**Protein content of DMSO-treated human HEK293 cells [1-312 of 7186]**

Human embryonic kidney HEK293 cells were grown in standard medium and exposed to the DMSO vehicle alone for 24 hours, then lysed whole for proteome analysis. They serve as the untreated reference for a screen of compounds that lower protein levels, including GSPT1 degraders and the translation inhibitor cycloheximide.

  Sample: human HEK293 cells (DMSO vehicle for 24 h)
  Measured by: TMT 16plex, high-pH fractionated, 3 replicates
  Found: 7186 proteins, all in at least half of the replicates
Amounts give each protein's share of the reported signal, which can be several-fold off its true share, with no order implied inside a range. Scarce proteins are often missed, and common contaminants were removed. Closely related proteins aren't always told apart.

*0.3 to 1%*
gene	name
ACTB	Actin, cytoplasmic 1
EEF2	Elongation factor 2
FLNA	Filamin-A
HSP90AB1	Heat shock protein HSP 90-beta
HSPA1B/HSPA1A	Heat shock 70 kDa protein 1B
MYH9	Myosin-9

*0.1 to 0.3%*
gene	protein_name
ACLY	ATP-citrate synthase
ACTN4	Alpha-actinin-4
AHNAK	Neuroblast differentiation-associated protein AHNAK
ALDOA	Fructose-bisphosphate aldolase A
ATP5F1A	ATP synthase F(1) complex subunit alpha, mitochondrial
CALR	Calreticulin
CCT3	T-complex protein 1 subunit gamma
CCT5	T-complex protein 1 subunit epsilon
CCT8	T-complex protein 1 subunit theta
CKAP5	Cytoskeleton-associated protein 5
CLTC	Clathrin heavy chain 1
DHX9	ATP-dependent RNA helicase A
DSP	Desmoplakin
DST	Dystonin
DYNC1H1	Cytoplasmic dynein 1 heavy chain 1
EEF1A1/EEF1A1P5	Elongation factor 1-alpha 1
EIF4A1	Eukaryotic initiation factor 4A-I
EIF4G1	Eukaryotic translation initiation factor 4 gamma 1
ENO1	Alpha-enolase
EPRS1	Bifunctional glutamate/proline--tRNA ligase
FASN	Fatty acid synthase
FKBP4	Peptidyl-prolyl cis-trans isomerase FKBP4
FLNB	Filamin-B
GAPDH	Glyceraldehyde-3-phosphate dehydrogenase
GCN1	Stalled ribosome sensor GCN1
GPI	Glucose-6-phosphate isomerase
H2BC4/H2BC15/H2BC9/…	Histone H2B type 1-C/E/F/G/I
H4C1	Histone H4
HNRNPA2B1	Heterogeneous nuclear ribonucleoproteins A2/B1
HNRNPC	Heterogeneous nuclear ribonucleoproteins C1/C2
HNRNPK	Heterogeneous nuclear ribonucleoprotein K
HNRNPL	Heterogeneous nuclear ribonucleoprotein L
HNRNPM	Heterogeneous nuclear ribonucleoprotein M
HNRNPU	Heterogeneous nuclear ribonucleoprotein U
HSP90AA1	Heat shock protein HSP 90-alpha
HSP90B1	Endoplasmin
HSPA4	Heat shock 70 kDa protein 4
HSPA5	Endoplasmic reticulum chaperone BiP
HSPA8	Heat shock cognate 71 kDa protein
HSPA9	Stress-70 protein, mitochondrial
HSPD1	60 kDa heat shock protein, mitochondrial
ILF3	Interleukin enhancer-binding factor 3
IQGAP1	Ras GTPase-activating-like protein IQGAP1
KIF5B	Kinesin-1 heavy chain
KRT18	Keratin, type I cytoskeletal 18
KRT8	Keratin, type II cytoskeletal 8
KTN1	Kinectin
LDHB	L-lactate dehydrogenase B chain
LRPPRC	Leucine-rich PPR motif-containing protein, mitochondrial
MACF1	Microtubule-actin cross-linking factor 1, isoforms 1/2/3/5
MAP1B	Microtubule-associated protein 1B
MDN1	Midasin
MKI67	Proliferation marker protein Ki-67
MYH10	Myosin-10
NCL	Nucleolin
NME2	Nucleoside diphosphate kinase B
NPM1	Nucleophosmin
NUMA1	Nuclear mitotic apparatus protein 1
P4HB	Protein disulfide-isomerase
PA2G4	Proliferation-associated protein 2G4
PARP1	Poly [ADP-ribose] polymerase 1
PDIA3	Protein disulfide-isomerase A3
PGK1	Phosphoglycerate kinase 1
PKM	Pyruvate kinase PKM
PLEC	Plectin
PLS3	Plastin-3
PPIA	Peptidyl-prolyl cis-trans isomerase A
PRKDC	DNA-dependent protein kinase catalytic subunit
PRPF8	Pre-mRNA-processing-splicing factor 8
RANBP2	E3 SUMO-protein ligase RanBP2
RPL3	Large ribosomal subunit protein uL3
RRBP1	Ribosome-binding protein 1
SMC1A	Structural maintenance of chromosomes protein 1A
SMCHD1	Structural maintenance of chromosomes flexible hinge domain-containing protein 1
SNRNP200	U5 small nuclear ribonucleoprotein 200 kDa helicase
SPTAN1	Spectrin alpha chain, non-erythrocytic 1
SPTBN1	Spectrin beta chain, non-erythrocytic 1
STIP1	Stress-induced-phosphoprotein 1
TAGLN2	Transgelin-2
TLN1	Talin-1
TOP2A	DNA topoisomerase 2-alpha
TPI1	Triosephosphate isomerase
TPR	Nucleoprotein TPR
TRIM28	Transcription intermediary factor 1-beta
TUBA1B	Tubulin alpha-1B chain
TUBB2B	Tubulin beta-2B chain
UBA1	Ubiquitin-like modifier-activating enzyme 1
UBR4	E3 ubiquitin-protein ligase UBR4
VCL	Vinculin
VCP	Transitional endoplasmic reticulum ATPase
VIM	Vimentin
XRCC5	X-ray repair cross-complementing protein 5
XRCC6	X-ray repair cross-complementing protein 6
YWHAE	14-3-3 protein epsilon

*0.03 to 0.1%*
gene_name	protein
AARS1	Alanine--tRNA ligase, cytoplasmic
ABCF1	ATP-binding cassette sub-family F member 1
ACACA	Acetyl-CoA carboxylase 1
ACTC1/ACTA2/ACTG2/…	Actin, alpha cardiac muscle 1
ADAR	Double-stranded RNA-specific adenosine deaminase
AFDN	Afadin
AHCY	Adenosylhomocysteinase
AKAP12	A-kinase anchor protein 12
AKAP9	A-kinase anchor protein 9
ANXA1	Annexin A1
ANXA2/ANXA2P2	Annexin A2
AP2B1	AP-2 complex subunit beta
ATIC	Bifunctional purine biosynthesis protein ATIC
ATP1A1	Sodium/potassium-transporting ATPase subunit alpha-1
ATP2A2	Sarcoplasmic/endoplasmic reticulum calcium ATPase 2
ATP5F1B	ATP synthase F(1) complex subunit beta, mitochondrial
BASP1	Brain acid soluble protein 1
BAZ1B	Tyrosine-protein kinase BAZ1B
BIRC6	Dual E2 ubiquitin-conjugating enzyme/E3 ubiquitin-protein ligase BIRC6
C1QBP	Complement component 1 Q subcomponent-binding protein, mitochondrial
CAD	Multifunctional protein CAD
CALD1	Caldesmon
CAND1	Cullin-associated NEDD8-dissociated protein 1
CANX	Calnexin
CAP1	Adenylyl cyclase-associated protein 1
CAST	Calpastatin
CCT2	T-complex protein 1 subunit beta
CCT4	T-complex protein 1 subunit delta
CCT6A	T-complex protein 1 subunit zeta
CCT7	T-complex protein 1 subunit eta
CD2AP	CD2-associated protein
CFL1	Cofilin-1
CHD4	Chromodomain-helicase-DNA-binding protein 4
CKB	Creatine kinase B-type
COPA	Coatomer subunit alpha
COPB1	Coatomer subunit beta
COPB2	Coatomer subunit beta'
CSDE1	Cold shock domain-containing protein E1
CSE1L	Exportin-2
CTNNA1	Catenin alpha-1
CUL4B	Cullin-4B
DCTN1	Dynactin subunit 1
DDB1	DNA damage-binding protein 1
DDX1	ATP-dependent RNA helicase DDX1
DDX17	Probable ATP-dependent RNA helicase DDX17
DDX21	Nucleolar RNA helicase 2
DDX3X	ATP-dependent RNA helicase DDX3X
DDX46	Probable ATP-dependent RNA helicase DDX46
DNAJC7	DnaJ homolog subfamily C member 7
DNMT1	DNA (cytosine-5)-methyltransferase 1
ECPAS	Proteasome adapter and scaffold protein ECM29
EEA1	Early endosome antigen 1
EEF1G	Elongation factor 1-gamma
EFTUD2	116 kDa U5 small nuclear ribonucleoprotein component
EIF3A	Eukaryotic translation initiation factor 3 subunit A
EIF3B	Eukaryotic translation initiation factor 3 subunit B
EIF3C/EIF3CL	Eukaryotic translation initiation factor 3 subunit C
EIF4G3	Eukaryotic translation initiation factor 4 gamma 3
EIF5A/EIF5AL1	Eukaryotic translation initiation factor 5A-1
EIF5B	Eukaryotic translation initiation factor 5B
EPB41L2	Band 4.1-like protein 2
EPPK1	Epiplakin
EZR	Ezrin
FANCI	Fanconi anemia group I protein
FKBP5	Peptidyl-prolyl cis-trans isomerase FKBP5
FLNC	Filamin-C
FSCN1	Fascin
GANAB	Neutral alpha-glucosidase AB
GART	Trifunctional purine biosynthetic protein adenosine-3
GDI2	Rab GDP dissociation inhibitor beta
GMPS	GMP synthase [glutamine-hydrolyzing]
GOLGB1	Golgin subfamily B member 1
GOT2	Aspartate aminotransferase, mitochondrial
GTF2I	General transcription factor II-I
GTF3C1	General transcription factor 3C polypeptide 1
H1-4	Histone H1.4
H2AX	Histone H2AX
HDLBP	Vigilin
HMGB1/HMGB1P1	High mobility group protein B1
HMGCS1	Hydroxymethylglutaryl-CoA synthase, cytoplasmic
HNRNPA1	Heterogeneous nuclear ribonucleoprotein A1
HNRNPA3	Heterogeneous nuclear ribonucleoprotein A3
HNRNPH1	Heterogeneous nuclear ribonucleoprotein H
HNRNPR	Heterogeneous nuclear ribonucleoprotein R
HNRNPUL1	Heterogeneous nuclear ribonucleoprotein U-like protein 1
HSPH1	Heat shock protein 105 kDa
HUWE1	E3 ubiquitin-protein ligase HUWE1
HYOU1	Hypoxia up-regulated protein 1
IARS1	Isoleucine--tRNA ligase, cytoplasmic
IGF2BP1	Insulin-like growth factor 2 mRNA-binding protein 1
IGF2R	Cation-independent mannose-6-phosphate receptor
IMMT	MICOS complex subunit MIC60
IPO5	Importin-5
KHSRP	Far upstream element-binding protein 2
KPNB1	Importin subunit beta-1
KRT19	Keratin, type I cytoskeletal 19
LARS1	Leucine--tRNA ligase, cytoplasmic
LDHA	L-lactate dehydrogenase A chain
LMNA	Prelamin-A/C
LMNB1	Lamin-B1
LTA4H	Leukotriene A-4 hydrolase
MAP4	Microtubule-associated protein
MARCKS	Myristoylated alanine-rich C-kinase substrate
MARS1	Methionine--tRNA ligase, cytoplasmic
MATR3	Matrin-3
MCM3	DNA replication licensing factor MCM3
MDC1	Mediator of DNA damage checkpoint protein 1
MDH1	Malate dehydrogenase, cytoplasmic
MDH2	Malate dehydrogenase, mitochondrial
MSH6	DNA mismatch repair protein Msh6
MSN	Moesin
MTHFD1	C-1-tetrahydrofolate synthase, cytoplasmic
MYBBP1A	Myb-binding protein 1A
MYO6	Unconventional myosin-VI
NASP	Nuclear autoantigenic sperm protein
NONO	Non-POU domain-containing octamer-binding protein
NPEPPS	Puromycin-sensitive aminopeptidase
NUDC	Nuclear migration protein nudC
NUP153	Nuclear pore complex protein Nup153
NUP205	Nuclear pore complex protein Nup205
NUP214	Nuclear pore complex protein Nup214
NUP93	Nuclear pore complex protein Nup93
OLA1	Obg-like ATPase 1
PABPC1/PABPC3	Polyadenylate-binding protein 1
PCBP2	Poly(rC)-binding protein 2
PCNA	Proliferating cell nuclear antigen
PDCD11	Protein RRP5 homolog
PDCD6IP	Programmed cell death 6-interacting protein
PDIA4	Protein disulfide-isomerase A4
PFKP	ATP-dependent 6-phosphofructokinase, platelet type
PFN1	Profilin-1
PGAM1	Phosphoglycerate mutase 1
PGD	6-phosphogluconate dehydrogenase, decarboxylating
PPA1	Inorganic pyrophosphatase
PPIB	Peptidyl-prolyl cis-trans isomerase B
PPP2R1A	Serine/threonine-protein phosphatase 2A 65 kDa regulatory subunit A alpha isoform
PRDX1	Peroxiredoxin-1
PRMT1	Protein arginine N-methyltransferase 1
PRRC2C	Protein PRRC2C
PSIP1	PC4 and SFRS1-interacting protein
PSMC3	26S proteasome regulatory subunit 6A
PSMD1	26S proteasome non-ATPase regulatory subunit 1
PSMD2	26S proteasome non-ATPase regulatory subunit 2
PTBP1	Polypyrimidine tract-binding protein 1
RACK1	Small ribosomal subunit protein RACK1
RAD50	DNA repair protein RAD50
RAN	GTP-binding nuclear protein Ran
RANGAP1	Ran GTPase-activating protein 1
RARS1	Arginine--tRNA ligase, cytoplasmic
RBMX	RNA-binding motif protein, X chromosome
RCC2	Protein RCC2
RIF1	Telomere-associated protein RIF1
RPA1	Replication protein A 70 kDa DNA-binding subunit
RPL10A	Large ribosomal subunit protein uL1
RPL4	Large ribosomal subunit protein uL4
RPL5	Large ribosomal subunit protein uL18
RPL6	Large ribosomal subunit protein eL6
RPLP0/RPLP0P6	Large ribosomal subunit protein uL10
RPS2	Small ribosomal subunit protein uS5
RPS27A	Ubiquitin-ribosomal protein eS31 fusion protein
RPS3	Small ribosomal subunit protein uS3
RPS4X	Small ribosomal subunit protein eS4, X isoform
RPSA	Small ribosomal subunit protein uS2
RRM1	Ribonucleoside-diphosphate reductase large subunit
SAFB	Scaffold attachment factor B1
SERBP1	SERPINE1 mRNA-binding protein 1
SF3A1	Splicing factor 3A subunit 1
SF3B1	Splicing factor 3B subunit 1
SF3B2	Splicing factor 3B subunit 2
SF3B3	Splicing factor 3B subunit 3
SFPQ	Splicing factor, proline- and glutamine-rich
SLC25A6	ADP/ATP translocase 3
SLK	STE20-like serine/threonine-protein kinase
SMARCA5	SWI/SNF-related matrix-associated actin-dependent regulator of chromatin subfamily A member 5
SMARCC2	SWI/SNF complex subunit SMARCC2
SMC2	Structural maintenance of chromosomes protein 2
SMC3	Structural maintenance of chromosomes protein 3
SMC4	Structural maintenance of chromosomes protein 4
SND1	Staphylococcal nuclease domain-containing protein 1
SSB	Lupus La protein
SUPT16H	FACT complex subunit SPT16
SUPT5H	Transcription elongation factor SPT5
SYNCRIP	Heterogeneous nuclear ribonucleoprotein Q
SYNE2	Nesprin-2
TARS1	Threonine--tRNA ligase 1, cytoplasmic
TCOF1	Treacle protein
TCP1	T-complex protein 1 subunit alpha
TJP1	Tight junction protein 1 (Zona occludens 1), isoform CRA_e
TKT	Transketolase
TOP1	DNA topoisomerase 1
TOP2B	DNA topoisomerase 2-beta
TPP2	Tripeptidyl-peptidase 2
TRAP1	Heat shock protein 75 kDa, mitochondrial
TUBB4B	Tubulin beta-4B chain
TUFM	Elongation factor Tu, mitochondrial
UBA2	SUMO-activating enzyme subunit 2
UCHL1	Ubiquitin carboxyl-terminal hydrolase isozyme L1
UGGT1	UDP-glucose:glycoprotein glucosyltransferase 1
UNC45A	Protein unc-45 homolog A
UPF1	Regulator of nonsense transcripts 1
USP14	Ubiquitin carboxyl-terminal hydrolase 14
USP7	Ubiquitin carboxyl-terminal hydrolase 7
USP9X	Ubiquitin carboxyl-terminal hydrolase 9X
UTRN	Utrophin
VARS1	Valine--tRNA ligase
VDAC1	Non-selective voltage-gated ion channel VDAC1
VDAC2	Non-selective voltage-gated ion channel VDAC2
WDR1	WD repeat-containing protein 1
XPO1	Exportin-1
XPO5	Exportin-5
YARS1	Tyrosine--tRNA ligase, cytoplasmic
YWHAZ	14-3-3 protein zeta/delta

Cytoskeletal proteins (non-muscle myosin-9, filamin-A, actin, tubulins, spectrins), chaperones such as HSP70 and HSP90, translation elongation factors and glycolytic enzymes lead the list, as expected for a proliferating cell line. The proliferation markers Ki-67 and topoisomerase 2-alpha also rank high, which fits rapidly dividing cells.